**mmcO – Multicopper oxidase MmcO in Mycobacterium tuberculosis [I6WZK7]**

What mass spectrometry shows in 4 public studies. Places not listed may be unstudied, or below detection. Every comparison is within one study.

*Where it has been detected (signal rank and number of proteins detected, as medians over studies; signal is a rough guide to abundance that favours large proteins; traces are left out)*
cultured cells — #850 of 2500 (3 studies, 67 to 1600)

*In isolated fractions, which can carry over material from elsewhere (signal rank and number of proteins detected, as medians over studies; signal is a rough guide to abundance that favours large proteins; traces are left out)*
cultured cells, culture medium — #220 of 730 (1 study)

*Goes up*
acid stress pH 4.5 vs pH 6.5, in culture filtrate of Mycobacterium tuberculosis clinical isolate S169 cultures: 3.2× (n=3)